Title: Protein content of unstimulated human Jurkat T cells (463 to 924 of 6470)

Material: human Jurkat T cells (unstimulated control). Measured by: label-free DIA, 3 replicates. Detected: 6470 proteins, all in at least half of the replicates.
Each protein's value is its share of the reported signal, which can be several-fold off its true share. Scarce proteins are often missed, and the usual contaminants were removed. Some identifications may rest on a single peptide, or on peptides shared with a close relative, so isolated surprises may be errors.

symbol	protein	amount (%)
TXNL1	Thioredoxin-like protein 1	0.032
MZB1	Marginal zone B- and B1-cell-specific protein	0.032
ATP1A1/ATP1A3	Sodium/potassium-transporting ATPase subunit alpha-1	0.032
SRRM2	Serine/arginine repetitive matrix protein 2	0.032
G3BP1	Ras GTPase-activating protein-binding protein 1	0.032
RPL18A	Large ribosomal subunit protein eL20	0.031
PSMB2	Proteasome subunit beta type-2	0.031
PSME3	Proteasome activator complex subunit 3	0.031
FKBP3	Peptidyl-prolyl cis-trans isomerase FKBP3	0.031
RNH1	Ribonuclease inhibitor	0.031
PSMD13	26S proteasome non-ATPase regulatory subunit 13	0.031
GRPEL1	GrpE protein homolog 1, mitochondrial	0.031
ARF4/ARF5	ADP-ribosylation factor 4	0.031
TOP2B	DNA topoisomerase 2-beta	0.031
SEPTIN9	Septin-9	0.031
ACTR3	Actin-related protein 3	0.031
RARS1	Arginine--tRNA ligase, cytoplasmic	0.031
ATP5ME	ATP synthase F(0) complex subunit e, mitochondrial	0.03
CMPK1	UMP-CMP kinase	0.03
ACOT7	Cytosolic acyl coenzyme A thioester hydrolase	0.03
SUPT16H	FACT complex subunit SPT16	0.03
EIF2S3	Eukaryotic translation initiation factor 2 subunit 3	0.03
TXNRD1	Thioredoxin reductase 1, cytoplasmic	0.03
NEDD8	Ubiquitin-like protein NEDD8	0.03
EIF4B	Eukaryotic translation initiation factor 4B	0.03
SRSF6	Serine/arginine-rich splicing factor 6	0.03
SH3BGRL	Adapter SH3BGRL	0.03
DDX39B	Spliceosome RNA helicase DDX39B	0.03
EFTUD2	116 kDa U5 small nuclear ribonucleoprotein component	0.03
ACAT1	Acetyl-CoA acetyltransferase, mitochondrial	0.03
EPRS1	Bifunctional glutamate/proline--tRNA ligase	0.03
RBM14	RNA-binding protein 14	0.029
ATP5F1D	ATP synthase F(1) complex subunit delta, mitochondrial	0.029
ATP5F1C	ATP synthase F(1) complex subunit gamma, mitochondrial	0.029
RUVBL1	RuvB-like 1	0.029
UQCRC1	Cytochrome b-c1 complex subunit 1, mitochondrial	0.029
AIP	AH receptor-interacting protein	0.029
RTCB	RNA-splicing ligase RtcB homolog	0.029
CNTNAP4	Contactin-associated protein-like 4	0.029
KDM3B	Lysine-specific demethylase 3B	0.029
HAT1	Histone acetyltransferase type B catalytic subunit	0.029
HMGN1	Non-histone chromosomal protein HMG-14	0.029
MCTS1	Malignant T-cell-amplified sequence 1	0.029
PHF5A	PHD finger-like domain-containing protein 5A	0.029
BCLAF1	Bcl-2-associated transcription factor 1	0.028
GMPS	GMP synthase [glutamine-hydrolyzing]	0.028
TPT1	Translationally-controlled tumor protein	0.028
SPTBN2/SPTBN1	Spectrin beta chain, non-erythrocytic 2	0.028
STT3A/STT3B	Dolichyl-diphosphooligosaccharide--protein glycosyltransferase subunit STT3A	0.028
YARS1	Tyrosine--tRNA ligase, cytoplasmic	0.028
HADHB	Trifunctional enzyme subunit beta, mitochondrial	0.028
KHDRBS1	KH domain-containing, RNA-binding, signal transduction-associated protein 1	0.028
DDX6	Probable ATP-dependent RNA helicase DDX6	0.028
EIF3A	Eukaryotic translation initiation factor 3 subunit A	0.028
THRAP3	Thyroid hormone receptor-associated protein 3	0.028
ABCB6	ATP-binding cassette sub-family B member 6	0.028
LASP1	LIM and SH3 domain protein 1	0.028
CPNE3	Copine-3	0.028
MAT2A	S-adenosylmethionine synthase isoform type-2	0.028
EIF4H	Eukaryotic translation initiation factor 4H	0.028
RAD23B	UV excision repair protein RAD23 homolog B	0.028
SAFB	Scaffold attachment factor B1	0.028
C9orf78	Splicing factor C9orf78	0.028
CTSD	Cathepsin D	0.028
RBM39	RNA-binding protein 39	0.028
RHOG	Rho-related GTP-binding protein RhoG	0.027
FERMT3	Fermitin family homolog 3	0.027
TNPO1	Transportin-1	0.027
KPNA2	Importin subunit alpha-1	0.027
PRMT5	Protein arginine N-methyltransferase 5	0.027
WDR77	Methylosome protein WDR77	0.027
PSMA5	Proteasome subunit alpha type-5	0.027
LSM6	U6 snRNA-associated Sm-like protein LSm6	0.027
HTATSF1	17S U2 SnRNP complex component HTATSF1	0.027
BLMH	Bleomycin hydrolase	0.027
CHCHD2	Coiled-coil-helix-coiled-coil-helix domain-containing protein 2	0.027
IMMT	MICOS complex subunit MIC60	0.027
SSR1	Translocon-associated protein subunit alpha	0.027
EIF3I	Eukaryotic translation initiation factor 3 subunit I	0.027
PSMD11	26S proteasome non-ATPase regulatory subunit 11	0.027
HMGA1	High mobility group protein HMG-I/HMG-Y	0.027
CLTCL1/CLTC	Clathrin heavy chain 2	0.027
PSMD8	26S proteasome non-ATPase regulatory subunit 8	0.027
NUP93	Nuclear pore complex protein Nup93	0.027
HDAC1	Histone deacetylase 1	0.027
CYC1	Cytochrome c1, heme protein, mitochondrial	0.027
PGLS	6-phosphogluconolactonase	0.027
GLUD1	Glutamate dehydrogenase 1, mitochondrial	0.026
GLRX3	Glutaredoxin-3	0.026
ACTR1B/ACTR1A	Beta-centractin	0.026
DNAJA2	DnaJ homolog subfamily A member 2	0.026
CTPS1	CTP synthase 1	0.026
SARS1	Serine--tRNA ligase, cytoplasmic	0.026
PRMT1	Protein arginine N-methyltransferase 1	0.026
LARS1	Leucine--tRNA ligase, cytoplasmic	0.026
GMFG/GMFB	Glia maturation factor gamma	0.026
PPAN	Suppressor of SWI4 1 homolog	0.026
LMNB2	Lamin-B2	0.026
SORD	Sorbitol dehydrogenase	0.025
ETF1	Eukaryotic peptide chain release factor subunit 1	0.025
MTHFD2	Bifunctional methylenetetrahydrofolate dehydrogenase/cyclohydrolase, mitochondrial	0.025
KARS1	Lysine--tRNA ligase	0.025
LAMP1	Lysosome-associated membrane glycoprotein 1	0.025
RRM2	Ribonucleoside-diphosphate reductase subunit M2	0.025
RTRAF	RNA transcription, translation and transport factor protein	0.025
LRPPRC	Leucine-rich PPR motif-containing protein, mitochondrial	0.025
PHB2	Prohibitin-2	0.025
CDK6	Cyclin-dependent kinase 6	0.025
NOLC1	Nucleolar and coiled-body phosphoprotein 1	0.025
PSIP1/HDGF/HDGFL2/…	PC4 and SFRS1-interacting protein	0.025
SF3B6	Splicing factor 3B subunit 6	0.025
PAK2	Serine/threonine-protein kinase PAK 2	0.025
PDXK	Pyridoxal kinase	0.025
ATP1B3	Sodium/potassium-transporting ATPase subunit beta-3	0.025
DDX21	Nucleolar RNA helicase 2	0.025
TRIM28	Transcription intermediary factor 1-beta	0.025
PSMD14	26S proteasome non-ATPase regulatory subunit 14	0.025
DHCR7	7-dehydrocholesterol reductase	0.025
SNRPB	Small nuclear ribonucleoprotein-associated proteins B and B'	0.025
CRIP1	Cysteine-rich protein 1	0.025
FLNC	Filamin-C	0.024
LARP1	La-related protein 1	0.024
NHERF1	Na(+)/H(+) exchange regulatory cofactor NHE-RF1	0.024
CLTA	Clathrin light chain A	0.024
IDH3A	Isocitrate dehydrogenase [NAD] subunit alpha, mitochondrial	0.024
LAP3	Cytosol aminopeptidase	0.024
COPG2/COPG1	Coatomer subunit gamma-2	0.024
CD3E	T-cell surface glycoprotein CD3 epsilon chain	0.024
EIF3D	Eukaryotic translation initiation factor 3 subunit D	0.024
VPS35	Vacuolar protein sorting-associated protein 35	0.024
NARS1	Asparagine--tRNA ligase, cytoplasmic	0.024
RPL24	Large ribosomal subunit protein eL24	0.024
HSPH1	Heat shock protein 105 kDa	0.024
NUTF2	Nuclear transport factor 2	0.024
PDIA4	Protein disulfide-isomerase A4	0.024
ABCE1	ATP-binding cassette sub-family E member 1	0.024
BST2	Bone marrow stromal antigen 2	0.024
PABPN1	Polyadenylate-binding protein 2	0.024
FXR1/FXR2/FMR1	RNA-binding protein FXR1	0.024
SATB1	DNA-binding protein SATB1	0.024
SKP1	S-phase kinase-associated protein 1	0.024
RPL9	Large ribosomal subunit protein uL6	0.024
SSBP1	Single-stranded DNA-binding protein, mitochondrial	0.024
PFKP	ATP-dependent 6-phosphofructokinase, platelet type	0.024
DNPH1	5-hydroxymethyl-dUMP N-hydrolase	0.023
NEFM/VIM/DES/…	Neurofilament medium polypeptide	0.023
HPRT1	Hypoxanthine-guanine phosphoribosyltransferase	0.023
PAK1/PAK2	Serine/threonine-protein kinase PAK 1	0.023
PSMC3	26S proteasome regulatory subunit 6A	0.023
CAPN1	Calpain-1 catalytic subunit	0.023
LEF1	Lymphoid enhancer-binding factor 1	0.023
SEPTIN7	Septin-7	0.023
PLRG1	Pleiotropic regulator 1	0.023
CBX3	Chromobox protein homolog 3	0.023
IQGAP1	Ras GTPase-activating-like protein IQGAP1	0.023
TMEM33	Transmembrane protein 33	0.023
SLC7A5/SLC7A6	Large neutral amino acids transporter small subunit 1	0.023
TUT4	Terminal uridylyltransferase 4	0.023
CDV3	Protein CDV3 homolog	0.023
RAB5A/RAB5C/RAB5B	Ras-related protein Rab-5A	0.023
RPN2	Dolichyl-diphosphooligosaccharide--protein glycosyltransferase subunit 2	0.023
SRSF9	Serine/arginine-rich splicing factor 9	0.022
TLN1	Talin-1	0.022
NUDT5	ADP-sugar pyrophosphatase	0.022
ZAP70	Tyrosine-protein kinase ZAP-70	0.022
TECR	Very-long-chain enoyl-CoA reductase	0.022
HSD17B10	3-hydroxyacyl-CoA dehydrogenase type-2	0.022
CHMP4B	Charged multivesicular body protein 4b	0.022
NAA15	N-alpha-acetyltransferase 15, NatA auxiliary subunit	0.022
EIF3C	Eukaryotic translation initiation factor 3 subunit C	0.022
ACADM	Medium-chain specific acyl-CoA dehydrogenase, mitochondrial	0.022
SEPTIN6/SEPTIN8/SEPTIN11	Septin-6	0.022
PSMD2	26S proteasome non-ATPase regulatory subunit 2	0.022
PSMD7	26S proteasome non-ATPase regulatory subunit 7	0.022
SCP2	Sterol carrier protein 2	0.022
EIF3K	Eukaryotic translation initiation factor 3 subunit K	0.022
CAD	Multifunctional protein CAD	0.022
PPP2R2A/PPP2R2C	Serine/threonine-protein phosphatase 2A 55 kDa regulatory subunit B alpha isoform	0.022
GNA13	Guanine nucleotide-binding protein subunit alpha-13	0.022
CHORDC1	Cysteine and histidine-rich domain-containing protein 1	0.022
EIF3F	Eukaryotic translation initiation factor 3 subunit F	0.022
SAR1A/SAR1B	Small COPII coat GTPase SAR1A	0.022
UBE2L3	Ubiquitin-conjugating enzyme E2 L3	0.022
RBM3	RNA-binding protein 3	0.022
GLOD4	Glyoxalase domain-containing protein 4	0.022
SNRNP70	U1 small nuclear ribonucleoprotein 70 kDa	0.022
SNU13	NHP2-like protein 1	0.022
LRRC59	Leucine-rich repeat-containing protein 59	0.022
GNAI2	Guanine nucleotide-binding protein G(i) subunit alpha-2	0.022
UQCRFS1	Cytochrome b-c1 complex subunit Rieske, mitochondrial	0.022
VMA21	Vacuolar ATPase assembly integral membrane protein VMA21	0.022
SSB	Lupus La protein	0.022
PFN2	Profilin-2	0.021
IGF2R	Cation-independent mannose-6-phosphate receptor	0.021
PSMC4	26S proteasome regulatory subunit 6B	0.021
SDHA	Succinate dehydrogenase [ubiquinone] flavoprotein subunit, mitochondrial	0.021
DAZAP1	DAZ-associated protein 1	0.021
LMAN2	Vesicular integral-membrane protein VIP36	0.021
EIF4G1	Eukaryotic translation initiation factor 4 gamma 1	0.021
STRBP	Spermatid perinuclear RNA-binding protein	0.021
ATP5PD	ATP synthase peripheral stalk subunit d, mitochondrial	0.021
DBN1	Drebrin	0.021
CHD4	Chromodomain-helicase-DNA-binding protein 4	0.021
COPB2	Coatomer subunit beta'	0.021
HSD17B4	Peroxisomal multifunctional enzyme type 2	0.021
STOML2	Stomatin-like protein 2, mitochondrial	0.021
PFDN1	Prefoldin subunit 1	0.021
TBCB	Tubulin-folding cofactor B	0.021
H1-10	Histone H1.10	0.021
DENR	Density-regulated protein	0.021
RAD23A	UV excision repair protein RAD23 homolog A	0.021
HDGF	Hepatoma-derived growth factor	0.021
CBFB	Core-binding factor subunit beta	0.021
LGALS9	Galectin-9	0.02
EIF4G2	Eukaryotic translation initiation factor 4 gamma 2	0.02
ATP5PB	ATP synthase peripheral stalk subunit b, mitochondrial	0.02
DCTN2	Dynactin subunit 2	0.02
RPL21	Large ribosomal subunit protein eL21	0.02
AARS1	Alanine--tRNA ligase, cytoplasmic	0.02
VRK1	Serine/threonine-protein kinase VRK1	0.02
HYOU1	Hypoxia up-regulated protein 1	0.02
MAPK15	Mitogen-activated protein kinase 15	0.02
DPP3	Dipeptidyl peptidase 3	0.02
NSFL1C	NSFL1 cofactor p47	0.02
EIF4A2	Eukaryotic initiation factor 4A-II	0.02
MTA2/MTA1/MTA3	Metastasis-associated protein MTA2	0.02
ST13	Hsc70-interacting protein	0.02
EIF3E	Eukaryotic translation initiation factor 3 subunit E	0.02
CSDE1	Cold shock domain-containing protein E1	0.02
PPP1CA	Serine/threonine-protein phosphatase PP1-alpha catalytic subunit	0.02
MARCKSL1	MARCKS-related protein	0.02
SLC25A6	ADP/ATP translocase 3	0.02
FARSB	Phenylalanine--tRNA ligase beta subunit	0.02
DNAJC7	DnaJ homolog subfamily C member 7	0.02
ARF5	ADP-ribosylation factor 5	0.02
OXSR1/STK39	Serine/threonine-protein kinase OSR1	0.02
COX6B1	Cytochrome c oxidase subunit 6B1	0.02
SRM	Spermidine synthase	0.02
PSMD6	26S proteasome non-ATPase regulatory subunit 6	0.02
CPT1A	Carnitine O-palmitoyltransferase 1, liver isoform	0.02
TTLL12	Tubulin--tyrosine ligase-like protein 12	0.02
EIF3B	Eukaryotic translation initiation factor 3 subunit B	0.02
ATXN10	Ataxin-10	0.02
SRSF11	Serine/arginine-rich splicing factor 11	0.02
FH	Fumarate hydratase, mitochondrial	0.02
COPB1	Coatomer subunit beta	0.02
PNP	Purine nucleoside phosphorylase	0.02
DYNC1H1	Cytoplasmic dynein 1 heavy chain 1	0.02
UBA2	SUMO-activating enzyme subunit 2	0.02
PFAS	Phosphoribosylformylglycinamidine synthase	0.02
PIN1	Peptidyl-prolyl cis-trans isomerase NIMA-interacting 1	0.02
COX5B	Cytochrome c oxidase subunit 5B, mitochondrial	0.02
COPS6	COP9 signalosome complex subunit 6	0.019
MAP4K4/MINK1	Mitogen-activated protein kinase kinase kinase kinase 4	0.019
CALU	Calumenin	0.019
TARDBP	TAR DNA-binding protein 43	0.019
ACTR2	Actin-related protein 2	0.019
EBP	3-beta-hydroxysteroid-Delta(8),Delta(7)-isomerase	0.019
UPF1	Regulator of nonsense transcripts 1	0.019
ALDOC	Fructose-bisphosphate aldolase C	0.019
EIF5B	Eukaryotic translation initiation factor 5B	0.019
PMPCB/UQCRC1	Mitochondrial-processing peptidase subunit beta	0.019
FARSA	Phenylalanine--tRNA ligase alpha subunit	0.019
ATXN2L	Ataxin-2-like protein	0.019
DDX50/DDX21	ATP-dependent RNA helicase DDX50	0.019
TXNDC5	Thioredoxin domain-containing protein 5	0.019
HMGB3	High mobility group protein B3	0.019
EIF5	Eukaryotic translation initiation factor 5	0.019
TOP1	DNA topoisomerase 1	0.019
HARS1	Histidine--tRNA ligase, cytoplasmic	0.019
GMEB2	Glucocorticoid modulatory element-binding protein 2	0.019
DDX46	Probable ATP-dependent RNA helicase DDX46	0.018
LCK/FYN/YES1/…	Tyrosine-protein kinase Lck	0.018
PFDN6	Prefoldin subunit 6	0.018
CAPG	Macrophage-capping protein	0.018
RAC1	Ras-related C3 botulinum toxin substrate 1	0.018
ARPC2	Actin-related protein 2/3 complex subunit 2	0.018
PSMB3	Proteasome subunit beta type-3	0.018
AIMP1	Aminoacyl tRNA synthase complex-interacting multifunctional protein 1	0.018
ADH5	Alcohol dehydrogenase class-3	0.018
EIF3H	Eukaryotic translation initiation factor 3 subunit H	0.018
COTL1	Coactosin-like protein	0.018
PSMC2	26S proteasome regulatory subunit 7	0.018
ZRANB2	Zinc finger Ran-binding domain-containing protein 2	0.018
CDC5L	Cell division cycle 5-like protein	0.018
CARS1	Cysteine--tRNA ligase, cytoplasmic	0.018
HNRNPUL2	Heterogeneous nuclear ribonucleoprotein U-like protein 2	0.018
PPA2	Inorganic pyrophosphatase 2, mitochondrial	0.018
ACO2	Aconitate hydratase, mitochondrial	0.018
COPA	Coatomer subunit alpha	0.018
RPS15	Small ribosomal subunit protein uS19	0.018
MYH14	Myosin-14	0.018
GET3	ATPase GET3	0.018
MESD	LRP chaperone MESD	0.018
DNAH8	Dynein axonemal heavy chain 8	0.018
GLRX	Glutaredoxin-1	0.018
NAT10	RNA cytidine acetyltransferase	0.018
TNPO2/TNPO1	Transportin-2	0.018
EDF1	Endothelial differentiation-related factor 1	0.018
ILKAP	Integrin-linked kinase-associated serine/threonine phosphatase 2C	0.018
NSUN2	RNA cytosine C(5)-methyltransferase NSUN2	0.018
GNAQ	Guanine nucleotide-binding protein G(q) subunit alpha	0.018
RTN3	Reticulon-3	0.018
SNRNP200	U5 small nuclear ribonucleoprotein 200 kDa helicase	0.018
ACTL6A	Actin-like protein 6A	0.018
NDC80	Kinetochore protein NDC80 homolog	0.018
HSPA1L	Heat shock 70 kDa protein 1-like	0.018
EIF4E	Eukaryotic translation initiation factor 4E	0.018
RBM4B/RBM4	RNA-binding protein 4B	0.018
CAPNS1	Calpain small subunit 1	0.018
ATP5F1E/ATP5F1EP2	ATP synthase F(1) complex subunit epsilon, mitochondrial	0.018
IRF2BP2	Interferon regulatory factor 2-binding protein 2	0.018
CSNK2B	Casein kinase II subunit beta	0.018
ENO2	Gamma-enolase	0.018
RFC5	Replication factor C subunit 5	0.018
SNRPA1	U2 small nuclear ribonucleoprotein A'	0.018
MTDH	Protein LYRIC	0.018
UBTF	Nucleolar transcription factor 1	0.018
PPP1CB	Serine/threonine-protein phosphatase PP1-beta catalytic subunit	0.018
JPT2	Jupiter microtubule associated homolog 2	0.018
EFHD2	EF-hand domain-containing protein D2	0.018
CAPRIN1	Caprin-1	0.018
JPT1	Jupiter microtubule associated homolog 1	0.018
MYO1G	Unconventional myosin-Ig	0.018
ME2	NAD-dependent malic enzyme, mitochondrial	0.018
SYNCRIP	Heterogeneous nuclear ribonucleoprotein Q	0.018
SRI	Sorcin	0.017
ATP2A2/ATP2A3	Sarcoplasmic/endoplasmic reticulum calcium ATPase 2	0.017
LANCL1	Glutathione S-transferase LANCL1	0.017
CHCHD3	MICOS complex subunit MIC19	0.017
TRMT112	Multifunctional methyltransferase subunit TRM112-like protein	0.017
LMAN1	Protein ERGIC-53	0.017
RPS24	Small ribosomal subunit protein eS24	0.017
PTPRC	Receptor-type tyrosine-protein phosphatase C	0.017
QARS1	Glutamine--tRNA ligase	0.017
UBQLN2	Ubiquilin-2	0.017
ELOB	Elongin-B	0.017
TIA1/TIAL1	Cytotoxic granule associated RNA binding protein TIA1	0.017
SNRPF	Small nuclear ribonucleoprotein F	0.017
IMPDH1	Inosine-5'-monophosphate dehydrogenase 1	0.017
ATAD3B/ATAD3A	ATPase family AAA domain-containing protein 3B	0.017
EDC4	Enhancer of mRNA-decapping protein 4	0.017
TWF2	Twinfilin-2	0.017
RB1	Retinoblastoma-associated protein	0.017
UBE2D3/UBE2D2	Ubiquitin-conjugating enzyme E2 D3	0.017
H2AC20/H2AC18	Histone H2A type 2-C	0.017
DBI	Acyl-CoA-binding protein	0.017
DNAJC8	DnaJ homolog subfamily C member 8	0.017
DNAJA1	DnaJ homolog subfamily A member 1	0.017
STRAP	Serine-threonine kinase receptor-associated protein	0.017
ARPP19	cAMP-regulated phosphoprotein 19	0.017
SMARCB1	SWI/SNF-related matrix-associated actin-dependent regulator of chromatin subfamily B member 1	0.017
COX4I1	Cytochrome c oxidase subunit 4 isoform 1, mitochondrial	0.017
EIF3L	Eukaryotic translation initiation factor 3 subunit L	0.017
PTPA	Serine/threonine-protein phosphatase 2A activator	0.017
TRAPPC3	Trafficking protein particle complex subunit 3	0.017
EIF2S2	Eukaryotic translation initiation factor 2 subunit 2	0.017
NIT2	Omega-amidase NIT2	0.017
SEC24C	Protein transport protein Sec24C	0.017
ADAR	Double-stranded RNA-specific adenosine deaminase	0.017
CEPT1	Choline/ethanolaminephosphotransferase 1	0.017
TSN	Translin	0.017
TRA2A	Transformer-2 protein homolog alpha	0.017
BLVRA	Biliverdin reductase A	0.017
ACOX1	Peroxisomal acyl-coenzyme A oxidase 1	0.017
NPEPPS	Puromycin-sensitive aminopeptidase	0.017
API5	Apoptosis inhibitor 5	0.017
ALDH9A1	4-trimethylaminobutyraldehyde dehydrogenase	0.016
SUPT6H	Transcription elongation factor SPT6	0.016
IPO7	Importin-7	0.016
AIF1L	Allograft inflammatory factor 1-like	0.016
PGM2	Phosphopentomutase	0.016
RFC2	Replication factor C subunit 2	0.016
SMC2	Structural maintenance of chromosomes protein 2	0.016
DNAJB11	DnaJ homolog subfamily B member 11	0.016
ETFA	Electron transfer flavoprotein subunit alpha, mitochondrial	0.016
WDR82	WD repeat-containing protein 82	0.016
SUCLG1	Succinate--CoA ligase [ADP/GDP-forming] subunit alpha, mitochondrial	0.016
IMPA1	Inositol monophosphatase 1	0.016
HSPBP1	Hsp70-binding protein 1	0.016
EIF3J	Eukaryotic translation initiation factor 3 subunit J	0.016
CCT6B	T-complex protein 1 subunit zeta-2	0.016
ARCN1	Coatomer subunit delta	0.016
LUC7L2	Putative RNA-binding protein Luc7-like 2	0.016
CBX1	Chromobox protein homolog 1	0.016
MANBA/XPNPEP1	Beta-mannosidase	0.016
HAGH	Hydroxyacylglutathione hydrolase, mitochondrial	0.016
BCL7A/BCL7C/BCL7B	B-cell CLL/lymphoma 7 protein family member A	0.016
TIPRL	TIP41-like protein	0.016
NUCKS1	Nuclear ubiquitous casein and cyclin-dependent kinase substrate 1	0.016
CTSC	Dipeptidyl peptidase 1	0.016
BTF3	Transcription factor BTF3	0.016
PFDN2	Prefoldin subunit 2	0.016
CRKL	Crk-like protein	0.016
NOP58	Nucleolar protein 58	0.016
CSNK2A1	Casein kinase II subunit alpha	0.016
SH3GLB1	Endophilin-B1	0.016
CCAR2	Cell cycle and apoptosis regulator protein 2	0.016
ICAM3	Intercellular adhesion molecule 3	0.016
GNAS	Guanine nucleotide-binding protein G(s) subunit alpha isoforms short	0.016
RHOA	Transforming protein RhoA	0.016
USP5	Ubiquitin carboxyl-terminal hydrolase 5	0.016
UBE2M	NEDD8-conjugating enzyme Ubc12	0.016
XPO7	Exportin-7	0.016
FAM98B	Protein FAM98B	0.016
KDM1A	Lysine-specific histone demethylase 1A	0.016
DSTN	Destrin	0.016
MANF	Mesencephalic astrocyte-derived neurotrophic factor	0.016
SELENOH	Selenoprotein H	0.016
EHD1	EH domain-containing protein 1	0.016
COX7A2	Cytochrome c oxidase subunit 7A2, mitochondrial	0.016
EIF3G	Eukaryotic translation initiation factor 3 subunit G	0.016
GALNT2	Polypeptide N-acetylgalactosaminyltransferase 2	0.016
AK2	Adenylate kinase 2, mitochondrial	0.016
GRB2	Growth factor receptor-bound protein 2	0.016
RAB5C	Ras-related protein Rab-5C	0.016
MIEN1	Migration and invasion enhancer 1	0.016
TMA7	Translation machinery-associated protein 7	0.016
PDCD6IP	Programmed cell death 6-interacting protein	0.015
ARHGEF1	Rho guanine nucleotide exchange factor 1	0.015
GSPT1	Eukaryotic peptide chain release factor GTP-binding subunit ERF3A	0.015
PDCD10	Programmed cell death protein 10	0.015
ARPC1B	Actin-related protein 2/3 complex subunit 1B	0.015
HCFC1	Host cell factor 1	0.015
PRPS2/PRPS1	Ribose-phosphate pyrophosphokinase 2	0.015
SRRT	Serrate RNA effector molecule homolog	0.015
PGAM5	Serine/threonine-protein phosphatase PGAM5, mitochondrial	0.015
USP14	Ubiquitin carboxyl-terminal hydrolase 14	0.015
DNAJC9	DnaJ homolog subfamily C member 9	0.015
HSPA4L/HSPA4/HSPH1	Heat shock 70 kDa protein 4L	0.015
GAR1	H/ACA ribonucleoprotein complex subunit 1	0.015
DLAT	Dihydrolipoyllysine-residue acetyltransferase component of pyruvate dehydrogenase complex, mitochondrial	0.015
SRP14	Signal recognition particle 14 kDa protein	0.015
THYN1	Thymocyte nuclear protein 1	0.015
PFDN5	Prefoldin subunit 5	0.015
TIMM50	Mitochondrial import inner membrane translocase subunit TIM50	0.015
KTN1	Kinectin	0.015
UQCRC2	Cytochrome b-c1 complex subunit 2, mitochondrial	0.015
NUDCD2	NudC domain-containing protein 2	0.015
HNRNPUL1	Heterogeneous nuclear ribonucleoprotein U-like protein 1	0.015
SEC22B	Vesicle-trafficking protein SEC22b	0.015
ZC3H11A	Zinc finger CCCH domain-containing protein 11A	0.015
SRSF10	Serine/arginine-rich splicing factor 10	0.015
CELF2	CUGBP Elav-like family member 2	0.015
DPM1	Dolichol-phosphate mannosyltransferase subunit 1	0.015
IDH3B	Isocitrate dehydrogenase [NAD] subunit beta, mitochondrial	0.015
ATP6V1B2	V-type proton ATPase subunit B, brain isoform	0.015
UBQLN4/UBQLN1	Ubiquilin-4	0.015
GNL3	Guanine nucleotide-binding protein-like 3	0.015
RPIA	Ribose-5-phosphate isomerase	0.015
RANGAP1	Ran GTPase-activating protein 1	0.015
CHMP5	Charged multivesicular body protein 5	0.015
OLA1	Obg-like ATPase 1	0.015
PGRMC1	Membrane-associated progesterone receptor component 1	0.015
GFPT1	Glutamine--fructose-6-phosphate aminotransferase [isomerizing] 1	0.015
ERH	Enhancer of rudimentary homolog	0.015
SMU1	WD40 repeat-containing protein SMU1	0.015
DTYMK	Thymidylate kinase	0.015
GNB2	Guanine nucleotide-binding protein G(I)/G(S)/G(T) subunit beta-2	0.015
TUBA8	Tubulin alpha-8 chain	0.015
TPD52	Tumor protein D52	0.015
STT3B	Dolichyl-diphosphooligosaccharide--protein glycosyltransferase subunit STT3B	0.015